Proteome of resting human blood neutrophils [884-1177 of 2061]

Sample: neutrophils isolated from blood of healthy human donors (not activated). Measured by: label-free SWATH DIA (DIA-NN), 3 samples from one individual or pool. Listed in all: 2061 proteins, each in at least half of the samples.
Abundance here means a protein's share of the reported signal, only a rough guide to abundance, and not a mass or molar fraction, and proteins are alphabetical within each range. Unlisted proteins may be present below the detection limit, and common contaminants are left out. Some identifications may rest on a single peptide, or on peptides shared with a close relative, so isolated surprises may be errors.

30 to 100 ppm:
• A1BG (Alpha-1B-glycoprotein)
• ABCB8 (Mitochondrial potassium channel ATP-binding subunit)
• ACAA1 (3-ketoacyl-CoA thiolase, peroxisomal)
• ACAA2 (3-ketoacyl-CoA thiolase, mitochondrial)
• ACAP1 (Arf-GAP with coiled-coil, ANK repeat and PH domain-containing protein 1)
• ACP1 (Low molecular weight phosphotyrosine protein phosphatase)
• ACSL1 (Long-chain-fatty-acid--CoA ligase 1)
• ACTL6A (Actin-like protein 6A)
• ADAM8 (Disintegrin and metalloproteinase domain-containing protein 8)
• ADGRE5 (Adhesion G protein-coupled receptor E5)
• ADGRG3 (Adhesion G protein-coupled receptor G3)
• ADSL (Adenylosuccinate lyase)
• AHNAK (Neuroblast differentiation-associated protein AHNAK)
• AIFM1 (Apoptosis-inducing factor 1, mitochondrial)
• ALDH4A1 (Delta-1-pyrroline-5-carboxylate dehydrogenase, mitochondrial)
• ALPL (Alkaline phosphatase, tissue-nonspecific isozyme)
• ANKRD22 (Ankyrin repeat domain-containing protein 22)
• ANKRD27 (Ankyrin repeat domain-containing protein 27)
• ANKRD44 (Serine/threonine-protein phosphatase 6 regulatory ankyrin repeat subunit B)
• ANXA5 (Annexin A5)
• ANXA7 (Annexin A7)
• AP2A2/AP2A1 (AP-2 complex subunit alpha-2)
• AP2B1/AP1B1 (AP-2 complex subunit beta)
• AP2M1 (AP-2 complex subunit mu)
• AP3D1 (AP-3 complex subunit delta-1)
• APIP (Methylthioribulose-1-phosphate dehydratase)
• APOA1 (Apolipoprotein A-I)
• ARHGAP30 (Rho GTPase-activating protein 30)
• ARHGEF6 (Rho guanine nucleotide exchange factor 6)
• ARPC1A (Actin-related protein 2/3 complex subunit 1A)
• ASAP1 (Arf-GAP with SH3 domain, ANK repeat and PH domain-containing protein 1)
• ATG3 (Ubiquitin-like-conjugating enzyme ATG3)
• ATIC (Bifunctional purine biosynthesis protein ATIC)
• ATL3 (Atlastin-3)
• ATP1B3 (Sodium/potassium-transporting ATPase subunit beta-3)
• ATP5MG (ATP synthase F(0) complex subunit g, mitochondrial)
• ATP5PD (ATP synthase peripheral stalk subunit d, mitochondrial)
• ATP6V1A (V-type proton ATPase catalytic subunit A)
• ATP6V1B1/ATP6V1B2 (V-type proton ATPase subunit B, kidney isoform)
• ATP6V1B2 (V-type proton ATPase subunit B, brain isoform)
• ATP6V1C1 (V-type proton ATPase subunit C 1)
• BLMH (Bleomycin hydrolase)
• BLVRA (Biliverdin reductase A)
• BLVRB (Flavin reductase (NADPH))
• BRCC3 (Lys-63-specific deubiquitinase BRCC36)
• BZW1 (eIF5-mimic protein 2)
• C1QBP (Complement component 1 Q subcomponent-binding protein, mitochondrial)
• C3 (Complement C3)
• CAMK2G (Calcium/calmodulin-dependent protein kinase type II subunit gamma)
• CASP4 (Caspase-4)
• CBFB (Core-binding factor subunit beta)
• CCDC88B (Coiled-coil domain-containing protein 88B)
• CCT2 (T-complex protein 1 subunit beta)
• CCT3 (T-complex protein 1 subunit gamma)
• CCT7 (T-complex protein 1 subunit eta)
• CD33 (Myeloid cell surface antigen CD33)
• CD58 (Lymphocyte function-associated antigen 3)
• CD82 (CD82 antigen)
• CDV3 (Protein CDV3 homolog)
• CHD2 (Chromodomain-helicase-DNA-binding protein 2)
• CHMP2A (Charged multivesicular body protein 2a)
• CIAO2A (Cytosolic iron-sulfur assembly component 2A)
• CMPK1 (UMP-CMP kinase)
• CNDP2 (Cytosolic non-specific dipeptidase)
• COMT (Catechol O-methyltransferase)
• COPB1 (Coatomer subunit beta)
• COPG1 (Coatomer subunit gamma-1)
• CORO7 (Coronin-7)
• COX6B1 (Cytochrome c oxidase subunit 6B1)
• CRISPLD2 (Cysteine-rich secretory protein LCCL domain-containing 2)
• CSK (Tyrosine-protein kinase CSK)
• CSNK2B (Casein kinase II subunit beta)
• CYBRD1 (Plasma membrane ascorbate-dependent reductase CYBRD1)
• CYC1 (Cytochrome c1, heme protein, mitochondrial)
• CZIB (CXXC motif containing zinc binding protein)
• DAZAP1 (DAZ-associated protein 1)
• DCTN3 (Dynactin subunit 3)
• DDX1 (ATP-dependent RNA helicase DDX1)
• DERA (Deoxyribose-phosphate aldolase)
• DGKA (Diacylglycerol kinase alpha)
• DHX9 (ATP-dependent RNA helicase A)
• DPP3 (Dipeptidyl peptidase 3)
• DPP7 (Dipeptidyl peptidase 2)
• DYNC1H1 (Cytoplasmic dynein 1 heavy chain 1)
• DYNC1I2 (Cytoplasmic dynein 1 intermediate chain 2)
• DYNC2H1 (Cytoplasmic dynein 2 heavy chain 1)
• DYNLL2 (Dynein light chain 2, cytoplasmic)
• ECHS1 (Enoyl-CoA hydratase, mitochondrial)
• EEF1A1 (Elongation factor 1-alpha 1)
• EHD4/EHD1/EHD3 (EH domain-containing protein 4)
• EIF2S3 (Eukaryotic translation initiation factor 2 subunit 3)
• EIF3A (Eukaryotic translation initiation factor 3 subunit A)
• EIF3B (Eukaryotic translation initiation factor 3 subunit B)
• EIF4B (Eukaryotic translation initiation factor 4B)
• EIF4G2 (Eukaryotic translation initiation factor 4 gamma 2)
• EML2 (Echinoderm microtubule-associated protein-like 2)
• EML4 (Echinoderm microtubule-associated protein-like 4)
• ENPP7/ENPP4 (Ectonucleotide pyrophosphatase/phosphodiesterase family member 7)
• EPS15 (Epidermal growth factor receptor substrate 15)
• ERLIN2 (Erlin-2)
• ERP29 (Endoplasmic reticulum resident protein 29)
• ESYT1 (Extended synaptotagmin-1)
• ETFA (Electron transfer flavoprotein subunit alpha, mitochondrial)
• ETFB (Electron transfer flavoprotein subunit beta)
• EWSR1 (RNA-binding protein EWS)
• F11R (Junctional adhesion molecule A)
• FCER1G (High affinity immunoglobulin epsilon receptor subunit gamma)
• FES (Tyrosine-protein kinase Fes/Fps)
• FH (Fumarate hydratase, mitochondrial)
• FNTA (Protein farnesyltransferase/geranylgeranyltransferase type-1 subunit alpha)
• FUCA1 (Tissue alpha-L-fucosidase)
• GALM (Galactose mutarotase)
• GALNS (N-acetylgalactosamine-6-sulfatase)
• GARS1 (Glycine--tRNA ligase)
• GET3 (ATPase GET3)
• GFUS (GDP-L-fucose synthase)
• GGT3P/GGT1/GGT2P (Putative glutathione hydrolase 3 proenzyme)
• GHITM (Growth hormone-inducible transmembrane protein)
• GLYR1 (Cytokine-like nuclear factor N-PAC)
• GMDS (GDP-mannose 4,6 dehydratase)
• GMPPB (Mannose-1-phosphate guanylyltransferase catalytic subunit beta)
• GNB3/GNB1/GNB2/… (Guanine nucleotide-binding protein G(I)/G(S)/G(T) subunit beta-3)
• GOT2 (Aspartate aminotransferase, mitochondrial)
• GRK2 (Beta-adrenergic receptor kinase 1)
• GSDMD (Gasdermin-D)
• GSPT1 (Eukaryotic peptide chain release factor GTP-binding subunit ERF3A)
• HADH (Hydroxyacyl-coenzyme A dehydrogenase, mitochondrial)
• HADHA (Trifunctional enzyme subunit alpha, mitochondrial)
• HARS1/HARS2 (Histidine--tRNA ligase, cytoplasmic)
• HCK (Tyrosine-protein kinase HCK)
• HNRNPF (Heterogeneous nuclear ribonucleoprotein F)
• HNRNPM (Heterogeneous nuclear ribonucleoprotein M)
• HSD17B12 (Very-long-chain 3-oxoacyl-CoA reductase)
• HSPA4 (Heat shock 70 kDa protein 4)
• HSPA9 (Stress-70 protein, mitochondrial)
• HUWE1 (E3 ubiquitin-protein ligase HUWE1)
• HYOU1 (Hypoxia up-regulated protein 1)
• IFI35 (Interferon-induced 35 kDa protein)
• IGHG3 (Immunoglobulin heavy constant gamma 3)
• IGHV3-23 (Immunoglobulin heavy variable 3-23)
• KIF5B (Kinesin-1 heavy chain)
• KLC1 (Kinesin light chain 1)
• KRAS (GTPase KRas)
• LNPK (Endoplasmic reticulum junction formation protein lunapark)
• LTB4R (Leukotriene B4 receptor 1)
• LYN/HCK (Tyrosine-protein kinase Lyn)
• LZTS1 (Leucine zipper putative tumor suppressor 1)
• MAN2B1 (Lysosomal alpha-mannosidase)
• MANBA (Beta-mannosidase)
• MAP1S (Microtubule-associated protein 1S)
• MAP2K1 (Dual specificity mitogen-activated protein kinase kinase 1)
• MARK2 (Serine/threonine-protein kinase MARK2)
• MATR3 (Matrin-3)
• MCU (Calcium uniporter protein, mitochondrial)
• MESD (LRP chaperone MESD)
• MPST (3-mercaptopyruvate sulfurtransferase)
• MYO1F (Unconventional myosin-If)
• NADSYN1 (Glutamine-dependent NAD(+) synthetase)
• NAPA (Alpha-soluble NSF attachment protein)
• NAXE (NAD(P)H-hydrate epimerase)
• NCKAP1L (Nck-associated protein 1-like)
• NNT (NAD(P) transhydrogenase, mitochondrial)
• NONO (Non-POU domain-containing octamer-binding protein)
• NPEPPS (Puromycin-sensitive aminopeptidase)
• NUP50 (Nuclear pore complex protein Nup50)
• OLA1 (Obg-like ATPase 1)
• OSCAR (Osteoclast-associated immunoglobulin-like receptor)
• OXSR1 (Serine/threonine-protein kinase OSR1)
• PAK1/PAK2 (Serine/threonine-protein kinase PAK 1)
• PCBD1 (Pterin-4-alpha-carbinolamine dehydratase)
• PCBP2 (Poly(rC)-binding protein 2)
• PCNA (Proliferating cell nuclear antigen)
• PCYOX1 (Prenylcysteine oxidase 1)
• PEAK3 (Protein PEAK3)
• PICALM (Phosphatidylinositol-binding clathrin assembly protein)
• PIK3R1 (Phosphatidylinositol 3-kinase regulatory subunit alpha)
• PIP4P2 (Type 2 phosphatidylinositol 4,5-bisphosphate 4-phosphatase)
• PITHD1 (PITH domain-containing protein 1)
• PLAA (Phospholipase A-2-activating protein)
• PLCB2 (1-phosphatidylinositol 4,5-bisphosphate phosphodiesterase beta-2)
• PLXNC1 (Plexin-C1)
• PML (Protein PML)
• POTEKP (Putative beta-actin-like protein 3)
• PPA2 (Inorganic pyrophosphatase 2, mitochondrial)
• PPIH (Peptidyl-prolyl cis-trans isomerase H)
• PPP2R2A (Serine/threonine-protein phosphatase 2A 55 kDa regulatory subunit B alpha isoform)
• PRPS2/PRPS1 (Ribose-phosphate pyrophosphokinase 2)
• PSMC2 (26S proteasome regulatory subunit 7)
• PSMC6 (26S proteasome regulatory subunit 10B)
• PSMD3 (26S proteasome non-ATPase regulatory subunit 3)
• PSTPIP1 (Proline-serine-threonine phosphatase-interacting protein 1)
• PTPRA/PTPRE (Receptor-type tyrosine-protein phosphatase alpha)
• PTPRE (Receptor-type tyrosine-protein phosphatase epsilon)
• PYCARD (Apoptosis-associated speck-like protein containing a CARD)
• QDPR (Dihydropteridine reductase)
• RAB43 (Ras-related protein Rab-43)
• RAB4B (Ras-related protein Rab-4B)
• RABL6 (Rab-like protein 6)
• RAD23B (UV excision repair protein RAD23 homolog B)
• RAE1 (mRNA export factor RAE1)
• RANBP2 (E3 SUMO-protein ligase RanBP2)
• RARS1 (Arginine--tRNA ligase, cytoplasmic)
• RASGRP2 (RAS guanyl-releasing protein 2)
• RBM25 (RNA-binding protein 25)
• RBM39 (RNA-binding protein 39)
• RBM8A (RNA-binding protein 8A)
• RBX1 (E3 ubiquitin-protein ligase RBX1)
• RNPS1 (RNA-binding protein with serine-rich domain 1)
• RO60 (RNA-binding protein RO60)
• ROCK1 (Rho-associated protein kinase 1)
• ROCK2 (Rho-associated protein kinase 2)
• RPA1 (Replication protein A 70 kDa DNA-binding subunit)
• RPA2 (Replication protein A 32 kDa subunit)
• RPL13A (Large ribosomal subunit protein uL13)
• RPL7 (Large ribosomal subunit protein uL30)
• RPLP1 (Large ribosomal subunit protein P1)
• RPS15A (Small ribosomal subunit protein uS8)
• RPS3 (Small ribosomal subunit protein uS3)
• RPS3A (Small ribosomal subunit protein eS1)
• RPS6KA3/RPS6KA1 (Ribosomal protein S6 kinase alpha-3)
• RPS7 (Small ribosomal subunit protein eS7)
• RRAGA (Ras-related GTP-binding protein A)
• RRAGC (Ras-related GTP-binding protein C)
• RUVBL1 (RuvB-like 1)
• SACM1L (Phosphatidylinositol-3-phosphatase SAC1)
• SDCBP (Syntenin-1)
• SDHA (Succinate dehydrogenase [ubiquinone] flavoprotein subunit, mitochondrial)
• SEC22B (Vesicle-trafficking protein SEC22b)
• SEC24C (Protein transport protein Sec24C)
• SEC62 (Translocation protein SEC62)
• SERBP1 (SERPINE1 mRNA-binding protein 1)
• SF3A1 (Splicing factor 3A subunit 1)
• SF3B1 (Splicing factor 3B subunit 1)
• SFPQ (Splicing factor, proline- and glutamine-rich)
• SKP1 (S-phase kinase-associated protein 1)
• SLC16A3 (Monocarboxylate transporter 4)
• SLC25A5/SLC25A6 (ADP/ATP translocase 2)
• SLC30A7 (Zinc transporter 7)
• SLC44A1 (Choline transporter-like protein 1)
• SMAP2 (Stromal membrane-associated protein 2)
• SMC3 (Structural maintenance of chromosomes protein 3)
• SND1 (Staphylococcal nuclease domain-containing protein 1)
• SNRNP70 (U1 small nuclear ribonucleoprotein 70 kDa)
• SNRPF (Small nuclear ribonucleoprotein F)
• SNRPGP15/SNRPG (Putative small nuclear ribonucleoprotein G-like protein 15)
• SNX3 (Sorting nexin-3)
• SORD (Sorbitol dehydrogenase)
• SPTB/SPTBN1 (Spectrin beta chain, erythrocytic)
• SQOR (Sulfide:quinone oxidoreductase, mitochondrial)
• SSR1 (Translocon-associated protein subunit alpha)
• ST13 (Hsc70-interacting protein)
• STAT1 (Signal transducer and activator of transcription 1-alpha/beta)
• STAT5A/STAT5B (Signal transducer and activator of transcription 5A)
• STK4/STK3 (Serine/threonine-protein kinase 4)
• STRAP (Serine-threonine kinase receptor-associated protein)
• STRN (Striatin)
• STT3B (Dolichyl-diphosphooligosaccharide--protein glycosyltransferase subunit STT3B)
• STXBP5 (Syntaxin-binding protein 5)
• SYNE1 (Nesprin-1)
• TAOK3 (Serine/threonine-protein kinase TAO3)
• TBCB (Tubulin-folding cofactor B)
• TCN1 (Transcobalamin-1)
• THRAP3 (Thyroid hormone receptor-associated protein 3)
• TIA1/TIAL1 (Cytotoxic granule associated RNA binding protein TIA1)
• TIPRL (TIP41-like protein)
• TMED4 (Transmembrane emp24 domain-containing protein 4)
• TMEM205 (Transmembrane protein 205)
• TMEM43 (Transmembrane protein 43)
• TMSB4X (Thymosin beta-4)
• TMX4 (Thioredoxin-related transmembrane protein 4)
• TOP2B (DNA topoisomerase 2-beta)
• TP53I3 (Quinone oxidoreductase PIG3)
• TPM4 (Tropomyosin alpha-4 chain)
• TPP2 (Tripeptidyl-peptidase 2)
• TPT1 (Translationally-controlled tumor protein)
• TRIM25 (E3 ubiquitin/ISG15 ligase TRIM25)
• TSNAX (Translin-associated protein X)
• UBAC2 (Ubiquitin-associated domain-containing protein 2)
• UBE2I (SUMO-conjugating enzyme UBC9)
• UBE2L3 (Ubiquitin-conjugating enzyme E2 L3)
• UBE2M (NEDD8-conjugating enzyme Ubc12)
• UBLCP1 (Ubiquitin-like domain-containing CTD phosphatase 1)
• UPF1 (Regulator of nonsense transcripts 1)
• USO1 (General vesicular transport factor p115)
• USP15 (Ubiquitin carboxyl-terminal hydrolase 15)
• VAMP7 (Vesicle-associated membrane protein 7)
• VARS1 (Valine--tRNA ligase)
• VDAC3 (Non-selective voltage-gated ion channel VDAC3)
• VNN1 (Pantetheinase)
• VPS25 (Vacuolar protein-sorting-associated protein 25)
• VPS29 (Vacuolar protein sorting-associated protein 29)
• WARS1 (Tryptophan--tRNA ligase, cytoplasmic)
• WDR82 (WD repeat-containing protein 82)
• XPO1 (Exportin-1)